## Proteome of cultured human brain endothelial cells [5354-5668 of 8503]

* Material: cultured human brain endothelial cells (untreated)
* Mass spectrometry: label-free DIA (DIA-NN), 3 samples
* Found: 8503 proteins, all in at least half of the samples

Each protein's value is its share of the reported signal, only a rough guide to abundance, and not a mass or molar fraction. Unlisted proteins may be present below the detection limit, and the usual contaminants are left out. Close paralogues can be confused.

| Rank | Gene | Protein name | Amount (ppm) |
| --- | --- | --- | --- |
| 5354 | ZMIZ1 | Zinc finger MIZ domain-containing protein 1 | 9.8 |
| 5355 | KIAA1191 | Putative monooxygenase p33MONOX | 9.8 |
| 5356 | KIAA1671 | Uncharacterized protein KIAA1671 | 9.8 |
| 5357 | CTCF | Transcriptional repressor CTCF | 9.8 |
| 5358 | TDG | G/T mismatch-specific thymine DNA glycosylase | 9.8 |
| 5359 | MMADHC | Cobalamin trafficking protein CblD | 9.8 |
| 5360 | GINS1 | DNA replication complex GINS protein PSF1 | 9.8 |
| 5361 | PCF11 | Pre-mRNA cleavage complex 2 protein Pcf11 | 9.8 |
| 5362 | NT5C3B | 7-methylguanosine phosphate-specific 5'-nucleotidase | 9.8 |
| 5363 | BCL9L | B-cell CLL/lymphoma 9-like protein | 9.8 |
| 5364 | MED20 | Mediator of RNA polymerase II transcription subunit 20 | 9.8 |
| 5365 | SNX33 | Sorting nexin-33 | 9.8 |
| 5366 | PDE3A | cGMP-inhibited 3',5'-cyclic phosphodiesterase 3A | 9.8 |
| 5367 | NABP2 | SOSS complex subunit B1 | 9.7 |
| 5368 | PLCD3 | 1-phosphatidylinositol 4,5-bisphosphate phosphodiesterase delta-3 | 9.7 |
| 5369 | PLD2 | Phospholipase D2 | 9.7 |
| 5370 | TANK | TRAF family member-associated NF-kappa-B activator | 9.7 |
| 5371 | TSPYL1 | Testis-specific Y-encoded-like protein 1 | 9.7 |
| 5372 | PARD3 | Partitioning defective 3 homolog | 9.7 |
| 5373 | MTHFR | Methylenetetrahydrofolate reductase (NADPH) | 9.7 |
| 5374 | TASOR | Protein TASOR | 9.7 |
| 5375 | HPSE | Heparanase | 9.7 |
| 5376 | TBCK | TBC domain-containing protein kinase-like protein | 9.7 |
| 5377 | IFITM3 | Interferon-induced transmembrane protein 3 | 9.7 |
| 5378 | FAM89B | Leucine repeat adapter protein 25 | 9.7 |
| 5379 | GLUL | Glutamine synthetase | 9.7 |
| 5380 | HIRA | Protein HIRA | 9.7 |
| 5381 | CDR2L | Cerebellar degeneration-related protein 2-like | 9.7 |
| 5382 | ERG28 | Ergosterol biosynthetic protein 28 homolog | 9.7 |
| 5383 | VARS2 | Valine--tRNA ligase, mitochondrial | 9.7 |
| 5384 | MLF2 | Myeloid leukemia factor 2 | 9.7 |
| 5385 | MTIF3 | Translation initiation factor IF-3, mitochondrial | 9.7 |
| 5386 | MTM1 | Myotubularin | 9.7 |
| 5387 | GTF2H4 | General transcription factor IIH subunit 4 | 9.7 |
| 5388 | PLGRKT | Plasminogen receptor (KT) | 9.7 |
| 5389 | GATC | Glutamyl-tRNA(Gln) amidotransferase subunit C, mitochondrial | 9.7 |
| 5390 | BPHL | Serine hydrolase BPHL | 9.7 |
| 5391 | POLB | DNA polymerase beta | 9.7 |
| 5392 | PTP4A2 | Protein tyrosine phosphatase type IVA 2 | 9.7 |
| 5393 | STK17A | Serine/threonine-protein kinase 17A | 9.6 |
| 5394 | AP5Z1 | AP-5 complex subunit zeta-1 | 9.6 |
| 5395 | WBP4 | WW domain-binding protein 4 | 9.6 |
| 5396 | ZNF618 | Zinc finger protein 618 | 9.6 |
| 5397 | PIK3C2B | Phosphatidylinositol 4-phosphate 3-kinase C2 domain-containing subunit beta | 9.6 |
| 5398 | NEDD1 | Protein NEDD1 | 9.6 |
| 5399 | MGRN1 | E3 ubiquitin-protein ligase MGRN1 | 9.6 |
| 5400 | FCHSD2 | F-BAR and double SH3 domains protein 2 | 9.6 |
| 5401 | KLHL25 | Kelch-like protein 25 | 9.6 |
| 5402 | MAD2L1BP | MAD2L1-binding protein | 9.6 |
| 5403 | ZNF830 | Zinc finger protein 830 | 9.6 |
| 5404 | ALAS1 | 5-aminolevulinate synthase, non-specific, mitochondrial | 9.5 |
| 5405 | GFOD2 | Glucose-fructose oxidoreductase domain-containing protein 2 | 9.5 |
| 5406 | TMEM50A | Transmembrane protein 50A | 9.5 |
| 5407 | MFSD5 | Molybdate-anion transporter | 9.5 |
| 5408 | TMEM259 | Membralin | 9.5 |
| 5409 | CLK3 | Dual specificity protein kinase CLK3 | 9.5 |
| 5410 | DUSP22 | Dual specificity protein phosphatase 22 | 9.5 |
| 5411 | CAMSAP1 | Calmodulin-regulated spectrin-associated protein 1 | 9.5 |
| 5412 | ETNK1 | Ethanolamine kinase 1 | 9.5 |
| 5413 | GNPAT | Dihydroxyacetone phosphate acyltransferase | 9.5 |
| 5414 | C5orf22 | UPF0489 protein C5orf22 | 9.5 |
| 5415 | SPIN1 | Spindlin-1 | 9.5 |
| 5416 | MGAT5 | Alpha-1,6-mannosylglycoprotein 6-beta-N-acetylglucosaminyltransferase A | 9.5 |
| 5417 | TRMT6 | tRNA (adenine(58)-N(1))-methyltransferase non-catalytic subunit TRM6 | 9.5 |
| 5418 | DPH1 | 2-(3-amino-3-carboxypropyl)histidine synthase subunit 1 | 9.5 |
| 5419 | PTPN2 | Tyrosine-protein phosphatase non-receptor type 2 | 9.5 |
| 5420 | LAMTOR4 | Ragulator complex protein LAMTOR4 | 9.5 |
| 5421 | LAMA3 | Laminin subunit alpha-3 | 9.5 |
| 5422 | AAR2 | Protein AAR2 homolog | 9.5 |
| 5423 | MEGF8 | Multiple epidermal growth factor-like domains protein 8 | 9.5 |
| 5424 | ZC3H13 | Zinc finger CCCH domain-containing protein 13 | 9.5 |
| 5425 | RNF138 | E3 ubiquitin-protein ligase RNF138 | 9.5 |
| 5426 | IL33 | Interleukin-33 | 9.5 |
| 5427 | MSRB2 | Methionine-R-sulfoxide reductase B2, mitochondrial | 9.5 |
| 5428 | GSTZ1 | Maleylacetoacetate isomerase | 9.5 |
| 5429 | SUFU | Suppressor of fused homolog | 9.4 |
| 5430 | MAP3K7 | Mitogen-activated protein kinase kinase kinase 7 | 9.4 |
| 5431 | TRAM2 | Translocating chain-associated membrane protein 2 | 9.4 |
| 5432 | TCTN3 | Tectonic-3 | 9.4 |
| 5433 | EED | Polycomb protein EED | 9.4 |
| 5434 | ANAPC4 | Anaphase-promoting complex subunit 4 | 9.4 |
| 5435 | ZFP36L2 | mRNA decay activator protein ZFP36L2 | 9.4 |
| 5436 | TNRC6B | Trinucleotide repeat-containing gene 6B protein | 9.4 |
| 5437 | MCL1 | Induced myeloid leukemia cell differentiation protein Mcl-1 | 9.4 |
| 5438 | GMIP | GEM-interacting protein | 9.4 |
| 5439 | TAB2 | TGF-beta-activated kinase 1 and MAP3K7-binding protein 2 | 9.4 |
| 5440 | RNF123 | E3 ubiquitin-protein ligase RNF123 | 9.4 |
| 5441 | AKR1C3 | Aldo-keto reductase family 1 member C3 | 9.4 |
| 5442 | FAM171A1 | Protein FAM171A1 | 9.4 |
| 5443 | KXD1 | KxDL motif-containing protein 1 | 9.4 |
| 5444 | TAF10 | Transcription initiation factor TFIID subunit 10 | 9.4 |
| 5445 | ARAF | Serine/threonine-protein kinase A-Raf | 9.4 |
| 5446 | PRKAG2 | 5'-AMP-activated protein kinase subunit gamma-2 | 9.3 |
| 5447 | PLSCR4 | Phospholipid scramblase 4 | 9.3 |
| 5448 | CDK19 | Cyclin-dependent kinase 19 | 9.3 |
| 5449 | KNL1 | Outer kinetochore KNL1 complex subunit KNL1 | 9.3 |
| 5450 | PIKFYVE | 1-phosphatidylinositol 3-phosphate 5-kinase | 9.3 |
| 5451 | C5orf24 | UPF0461 protein C5orf24 | 9.3 |
| 5452 | RELN | Reelin | 9.3 |
| 5453 | PDZD11 | PDZ domain-containing protein 11 | 9.3 |
| 5454 | STK11 | Serine/threonine-protein kinase STK11 | 9.3 |
| 5455 | MED12 | Mediator of RNA polymerase II transcription subunit 12 | 9.3 |
| 5456 | TAF5 | Transcription initiation factor TFIID subunit 5 | 9.3 |
| 5457 | TAL1 | T-cell acute lymphocytic leukemia protein 1 | 9.3 |
| 5458 | CCDC167 | Coiled-coil domain-containing protein 167 | 9.3 |
| 5459 | ATG16L1 | Autophagy-related protein 16-1 | 9.3 |
| 5460 | MID1 | E3 ubiquitin-protein ligase Midline-1 | 9.3 |
| 5461 | ANAPC16 | Anaphase-promoting complex subunit 16 | 9.3 |
| 5462 | WASF3 | Actin-binding protein WASF3 | 9.3 |
| 5463 | TM2D3 | TM2 domain-containing protein 3 | 9.3 |
| 5464 | TYK2 | Non-receptor tyrosine-protein kinase TYK2 | 9.2 |
| 5465 | ST3GAL6 | Type 2 lactosamine alpha-2,3-sialyltransferase | 9.2 |
| 5466 | MEN1 | Menin | 9.2 |
| 5467 | PCIF1 | mRNA (2'-O-methyladenosine-N(6)-)-methyltransferase | 9.2 |
| 5468 | DKK1 | Dickkopf-related protein 1 | 9.2 |
| 5469 | BCL7A | B-cell CLL/lymphoma 7 protein family member A | 9.2 |
| 5470 | HSD17B7 | 3-keto-steroid reductase/17-beta-hydroxysteroid dehydrogenase 7 | 9.2 |
| 5471 | C2CD5 | C2 domain-containing protein 5 | 9.2 |
| 5472 | LPCAT3 | Lysophospholipid acyltransferase 5 | 9.2 |
| 5473 | ATP8A1 | Phospholipid-transporting ATPase IA | 9.2 |
| 5474 | RAB31 | Ras-related protein Rab-31 | 9.2 |
| 5475 | TMPPE | Transmembrane protein with metallophosphoesterase domain | 9.2 |
| 5476 | SBF1 | Myotubularin-related protein 5 | 9.2 |
| 5477 | UBE2C | Ubiquitin-conjugating enzyme E2 C | 9.2 |
| 5478 | ACD | Adrenocortical dysplasia protein homolog | 9.2 |
| 5479 | RNF166 | E3 ubiquitin-protein ligase RNF166 | 9.2 |
| 5480 | NAT1 | Arylamine N-acetyltransferase 1 | 9.2 |
| 5481 | ZEB1 | Zinc finger E-box-binding homeobox 1 | 9.2 |
| 5482 | TANGO2 | Transport and Golgi organization protein 2 homolog | 9.2 |
| 5483 | TRIM24 | Transcription intermediary factor 1-alpha | 9.2 |
| 5484 | INTS15 | Integrator complex subunit 15 | 9.2 |
| 5485 | TRMT61B | tRNA (adenine(58)-N(1))-methyltransferase, mitochondrial | 9.2 |
| 5486 | MAP3K4 | Mitogen-activated protein kinase kinase kinase 4 | 9.2 |
| 5487 | KTI12 | Protein KTI12 homolog | 9.2 |
| 5488 | TIMP2 | Metalloproteinase inhibitor 2 | 9.2 |
| 5489 | BCL2L12 | Bcl-2-like protein 12 | 9.2 |
| 5490 | CTSF | Cathepsin F | 9.1 |
| 5491 | NEXN | Nexilin | 9.1 |
| 5492 | C2CD2 | C2 domain-containing protein 2 | 9.1 |
| 5493 | ASF1B | Histone chaperone ASF1B | 9.1 |
| 5494 | HDAC3 | Histone deacetylase 3 | 9.1 |
| 5495 | CDK12 | Cyclin-dependent kinase 12 | 9.1 |
| 5496 | GINS4 | DNA replication complex GINS protein SLD5 | 9.1 |
| 5497 | LZTR1 | Leucine-zipper-like transcriptional regulator 1 | 9.1 |
| 5498 | RHBDD2 | Rhomboid domain-containing protein 2 | 9.1 |
| 5499 | FAM20B | Glycosaminoglycan xylosylkinase | 9.1 |
| 5500 | FBXO44 | F-box only protein 44 | 9.1 |
| 5501 | MTMR1 | Phosphatidylinositol-3-phosphate phosphatase MTMR1 | 9.1 |
| 5502 | GTF2H1 | General transcription factor IIH subunit 1 | 9.1 |
| 5503 | CASP2 | Caspase-2 | 9.1 |
| 5504 | MCCC1 | Methylcrotonoyl-CoA carboxylase subunit alpha, mitochondrial | 9.1 |
| 5505 | FGD1 | FYVE, RhoGEF and PH domain-containing protein 1 | 9.1 |
| 5506 | ORC2 | Origin recognition complex subunit 2 | 9.1 |
| 5507 | HEXIM1 | Protein HEXIM1 | 9.1 |
| 5508 | ZNF330 | Zinc finger protein 330 | 9.1 |
| 5509 | ITPK1 | Inositol-tetrakisphosphate 1-kinase | 9.1 |
| 5510 | POTEJ | POTE ankyrin domain family member J | 9.1 |
| 5511 | CREBBP | CREB-binding protein | 9.1 |
| 5512 | RBM41 | RNA-binding protein 41 | 9.1 |
| 5513 | SPEN | Msx2-interacting protein | 9.1 |
| 5514 | ZFYVE21 | Zinc finger FYVE domain-containing protein 21 | 9.1 |
| 5515 | TTC5 | Tetratricopeptide repeat protein 5 | 9.1 |
| 5516 | COL6A1 | Collagen alpha-1(VI) chain | 9 |
| 5517 | PPP3R1 | Calcineurin subunit B type 1 | 9 |
| 5518 | CYLD | Ubiquitin carboxyl-terminal hydrolase CYLD | 9 |
| 5519 | TSKU | Tsukushi | 9 |
| 5520 | ORMDL2 | ORM1-like protein 2 | 9 |
| 5521 | TK1 | Thymidine kinase, cytosolic | 9 |
| 5522 | STX18 | Syntaxin-18 | 9 |
| 5523 | PRIM2 | DNA primase large subunit | 9 |
| 5524 | TRAF7 | E3 ubiquitin-protein ligase TRAF7 | 9 |
| 5525 | INIP | SOSS complex subunit C | 9 |
| 5526 | KRIT1 | Krev interaction trapped protein 1 | 9 |
| 5527 | STK38L | Serine/threonine-protein kinase 38-like | 9 |
| 5528 | ELOA | Elongin-A | 9 |
| 5529 | MECOM | Histone-lysine N-methyltransferase MECOM | 9 |
| 5530 | RAB24 | Ras-related protein Rab-24 | 9 |
| 5531 | PRIM1 | DNA primase small subunit | 9 |
| 5532 | ECSIT | Evolutionarily conserved signaling intermediate in Toll pathway, mitochondrial | 9 |
| 5533 | KYAT1 | Kynurenine--oxoglutarate transaminase 1 | 9 |
| 5534 | COX16 | Cytochrome c oxidase assembly protein COX16 homolog, mitochondrial | 9 |
| 5535 | WRAP53 | Telomerase Cajal body protein 1 | 9 |
| 5536 | VEZT | Vezatin | 9 |
| 5537 | SAMD9 | Sterile alpha motif domain-containing protein 9 | 8.9 |
| 5538 | MFGE8 | Lactadherin | 8.9 |
| 5539 | GFPT2 | Glutamine--fructose-6-phosphate aminotransferase [isomerizing] 2 | 8.9 |
| 5540 | GPC1 | Glypican-1 | 8.9 |
| 5541 | SNX11 | Sorting nexin-11 | 8.9 |
| 5542 | CCNH | Cyclin-H | 8.9 |
| 5543 | BRD2 | Bromodomain-containing protein 2 | 8.9 |
| 5544 | THTPA | Thiamine-triphosphatase | 8.9 |
| 5545 | CHPT1 | Cholinephosphotransferase 1 | 8.9 |
| 5546 | FGGY | FGGY carbohydrate kinase domain-containing protein | 8.9 |
| 5547 | TAF7 | Transcription initiation factor TFIID subunit 7 | 8.9 |
| 5548 | EPB41L5 | Band 4.1-like protein 5 | 8.9 |
| 5549 | IQSEC1 | IQ motif and SEC7 domain-containing protein 1 | 8.9 |
| 5550 | TSPAN13 | Tetraspanin-13 | 8.9 |
| 5551 | CTSH | Pro-cathepsin H | 8.9 |
| 5552 | OXR1 | Oxidation resistance protein 1 | 8.9 |
| 5553 | PPP3CB | Serine/threonine-protein phosphatase 2B catalytic subunit beta isoform | 8.9 |
| 5554 | FAM234A | Protein FAM234A | 8.9 |
| 5555 | PXDC1 | PX domain-containing protein 1 | 8.9 |
| 5556 | ACTR8 | Actin-related protein 8 | 8.9 |
| 5557 | MCUB | Calcium uniporter regulatory subunit MCUb, mitochondrial | 8.9 |
| 5558 | ARHGEF11 | Rho guanine nucleotide exchange factor 11 | 8.9 |
| 5559 | TMEM87B | Transmembrane protein 87B | 8.9 |
| 5560 | NCKIPSD | NCK-interacting protein with SH3 domain | 8.9 |
| 5561 | SLC25A32 | Solute carrier family 25 member 32 | 8.9 |
| 5562 | TAF8 | Transcription initiation factor TFIID subunit 8 | 8.8 |
| 5563 | RNASET2 | Ribonuclease T2 | 8.8 |
| 5564 | ANKMY2 | Ankyrin repeat and MYND domain-containing protein 2 | 8.8 |
| 5565 | PIP4P2 | Type 2 phosphatidylinositol 4,5-bisphosphate 4-phosphatase | 8.8 |
| 5566 | RNF25 | E3 ubiquitin-protein ligase RNF25 | 8.8 |
| 5567 | TAF6L | TAF6-like RNA polymerase II p300/CBP-associated factor-associated factor 65 kDa subunit 6L | 8.8 |
| 5568 | KDM5B | Lysine-specific demethylase 5B | 8.8 |
| 5569 | IFI44L | Interferon-induced protein 44-like | 8.8 |
| 5570 | SLC27A3 | Long-chain fatty acid transport protein 3 | 8.8 |
| 5571 | MBD1 | Methyl-CpG-binding domain protein 1 | 8.8 |
| 5572 | IRF2BPL | Probable E3 ubiquitin-protein ligase IRF2BPL | 8.8 |
| 5573 | UBE2F | NEDD8-conjugating enzyme UBE2F | 8.8 |
| 5574 | ARL10 | ADP-ribosylation factor-like protein 10 | 8.8 |
| 5575 | ZDHHC20 | Palmitoyltransferase ZDHHC20 | 8.8 |
| 5576 | MED16 | Mediator of RNA polymerase II transcription subunit 16 | 8.8 |
| 5577 | MRPS14 | Small ribosomal subunit protein uS14m | 8.8 |
| 5578 | TNS2 | Tensin-2 | 8.8 |
| 5579 | RNF167 | E3 ubiquitin-protein ligase RNF167 | 8.8 |
| 5580 | LRCH4 | Leucine-rich repeat and calponin homology domain-containing protein 4 | 8.8 |
| 5581 | IFT25 | Intraflagellar transport protein 25 homolog | 8.8 |
| 5582 | UBR2 | E3 ubiquitin-protein ligase UBR2 | 8.8 |
| 5583 | GGA2 | ADP-ribosylation factor-binding protein GGA2 | 8.8 |
| 5584 | HEATR5B | HEAT repeat-containing protein 5B | 8.8 |
| 5585 | BAK1 | Bcl-2 homologous antagonist/killer | 8.8 |
| 5586 | MON1B | Vacuolar fusion protein MON1 homolog B | 8.8 |
| 5587 | SCRN2 | Secernin-2 | 8.8 |
| 5588 | NUF2 | Kinetochore protein Nuf2 | 8.8 |
| 5589 | TDRD7 | Tudor domain-containing protein 7 | 8.7 |
| 5590 | ROR1 | Inactive tyrosine-protein kinase transmembrane receptor ROR1 | 8.7 |
| 5591 | SUZ12 | Polycomb protein SUZ12 | 8.7 |
| 5592 | PISD | Phosphatidylserine decarboxylase proenzyme, mitochondrial | 8.7 |
| 5593 | RECK | Reversion-inducing cysteine-rich protein with Kazal motifs | 8.7 |
| 5594 | CETN3 | Centrin-3 | 8.7 |
| 5595 | PGS1 | CDP-diacylglycerol--glycerol-3-phosphate 3-phosphatidyltransferase, mitochondrial | 8.7 |
| 5596 | FAM177A1 | Protein FAM177A1 | 8.7 |
| 5597 | CEP41 | Centrosomal protein of 41 kDa | 8.7 |
| 5598 | FES | Tyrosine-protein kinase Fes/Fps | 8.7 |
| 5599 | SYT1 | Synaptotagmin-1 | 8.7 |
| 5600 | TBPL1 | TATA box-binding protein-like 1 | 8.7 |
| 5601 | TMEM120A | Transmembrane protein 120A | 8.7 |
| 5602 | SHARPIN | Sharpin | 8.7 |
| 5603 | PEX3 | Peroxisomal biogenesis factor 3 | 8.7 |
| 5604 | CDS2 | Phosphatidate cytidylyltransferase 2 | 8.7 |
| 5605 | TUSC3 | Dolichyl-diphosphooligosaccharide--protein glycosyltransferase subunit TUSC3 | 8.7 |
| 5606 | NLRX1 | NLR family member X1 | 8.7 |
| 5607 | EFR3A | Protein EFR3 homolog A | 8.7 |
| 5608 | ITGA10 | Integrin alpha-10 | 8.7 |
| 5609 | NFYA | Nuclear transcription factor Y subunit alpha | 8.7 |
| 5610 | FRMD6 | FERM domain-containing protein 6 | 8.7 |
| 5611 | GCC2 | GRIP and coiled-coil domain-containing protein 2 | 8.7 |
| 5612 | EML2 | Echinoderm microtubule-associated protein-like 2 | 8.7 |
| 5613 | ZNF609 | Zinc finger protein 609 | 8.7 |
| 5614 | CENPC | Centromere protein C | 8.7 |
| 5615 | SETD1A | Histone-lysine N-methyltransferase SETD1A | 8.7 |
| 5616 | FAT4 | Protocadherin Fat 4 | 8.7 |
| 5617 | RPS6KA1 | Ribosomal protein S6 kinase alpha-1 | 8.7 |
| 5618 | OAS3 | 2'-5'-oligoadenylate synthase 3 | 8.6 |
| 5619 | KLHL5 | Kelch-like protein 5 | 8.6 |
| 5620 | EPG5 | Ectopic P granules protein 5 homolog | 8.6 |
| 5621 | OSBPL1A | Oxysterol-binding protein-related protein 1 | 8.6 |
| 5622 | TMEM9 | Proton-transporting V-type ATPase complex assembly regulator TMEM9 | 8.6 |
| 5623 | ISCA2 | Iron-sulfur cluster assembly 2 homolog, mitochondrial | 8.6 |
| 5624 | SFXN2 | Sideroflexin-2 | 8.6 |
| 5625 | GNE | Bifunctional UDP-N-acetylglucosamine 2-epimerase/N-acetylmannosamine kinase | 8.6 |
| 5626 | ALG3 | Dol-P-Man:Man(5)GlcNAc(2)-PP-Dol alpha-1,3-mannosyltransferase | 8.6 |
| 5627 | CEP131 | Centrosomal protein of 131 kDa | 8.6 |
| 5628 | POM121 | Nuclear envelope pore membrane protein POM 121 | 8.6 |
| 5629 | TRPC4AP | Short transient receptor potential channel 4-associated protein | 8.6 |
| 5630 | GMEB2 | Glucocorticoid modulatory element-binding protein 2 | 8.6 |
| 5631 | INSR | Insulin receptor | 8.6 |
| 5632 | PRKCI | Protein kinase C iota type | 8.6 |
| 5633 | SH2B1 | SH2B adapter protein 1 | 8.6 |
| 5634 | SMAD5 | Mothers against decapentaplegic homolog 5 | 8.6 |
| 5635 | EYA3 | Protein phosphatase EYA3 | 8.6 |
| 5636 | SLC30A9 | Proton-coupled zinc antiporter SLC30A9, mitochondrial | 8.6 |
| 5637 | MAPK7 | Mitogen-activated protein kinase 7 | 8.6 |
| 5638 | CRADD | Death domain-containing protein CRADD | 8.6 |
| 5639 | PAM | Peptidyl-glycine alpha-amidating monooxygenase | 8.6 |
| 5640 | USP40 | Ubiquitin carboxyl-terminal hydrolase 40 | 8.6 |
| 5641 | THUMPD3 | tRNA (guanine(6)-N(2))-methyltransferase THUMP3 | 8.5 |
| 5642 | ARHGAP27 | Rho GTPase-activating protein 27 | 8.5 |
| 5643 | RBIS | Ribosomal biogenesis factor | 8.5 |
| 5644 | NDOR1 | NADPH-dependent diflavin oxidoreductase 1 | 8.5 |
| 5645 | MTRR | Methionine synthase reductase | 8.5 |
| 5646 | USP3 | Ubiquitin carboxyl-terminal hydrolase 3 | 8.5 |
| 5647 | MED6 | Mediator of RNA polymerase II transcription subunit 6 | 8.5 |
| 5648 | ATP11A | Phospholipid-transporting ATPase IH | 8.5 |
| 5649 | TM6SF1 | Transmembrane 6 superfamily member 1 | 8.5 |
| 5650 | IRF2BP1 | Interferon regulatory factor 2-binding protein 1 | 8.5 |
| 5651 | MLST8 | Target of rapamycin complex subunit LST8 | 8.5 |
| 5652 | CDKN2AIPNL | CDKN2AIP N-terminal-like protein | 8.5 |
| 5653 | MED31 | Mediator of RNA polymerase II transcription subunit 31 | 8.5 |
| 5654 | RNF7 | RING-box protein 2 | 8.5 |
| 5655 | YIPF6 | Protein YIPF6 | 8.5 |
| 5656 | TIMM17B | Mitochondrial import inner membrane translocase subunit Tim17-B | 8.5 |
| 5657 | CDC42EP5 | Cdc42 effector protein 5 | 8.5 |
| 5658 | ZBTB10 | Zinc finger and BTB domain-containing protein 10 | 8.5 |
| 5659 | SLFN13/SLFN11 | Schlafen family member 13 | 8.5 |
| 5660 | NMNAT1 | Nicotinamide/nicotinic acid mononucleotide adenylyltransferase 1 | 8.5 |
| 5661 | OSBPL11 | Oxysterol-binding protein-related protein 11 | 8.5 |
| 5662 | PHKA2 | Phosphorylase b kinase regulatory subunit alpha, liver isoform | 8.5 |
| 5663 | PHKG2 | Phosphorylase b kinase gamma catalytic chain, liver/testis isoform | 8.5 |
| 5664 | CYSTM1 | Cysteine-rich and transmembrane domain-containing protein 1 | 8.5 |
| 5665 | ATF7 | Cyclic AMP-dependent transcription factor ATF-7 | 8.4 |
| 5666 | RIOK1 | Serine/threonine-protein kinase RIO1 | 8.4 |
| 5667 | CHD7 | Chromodomain-helicase-DNA-binding protein 7 | 8.4 |
| 5668 | POSTN | Periostin | 8.4 |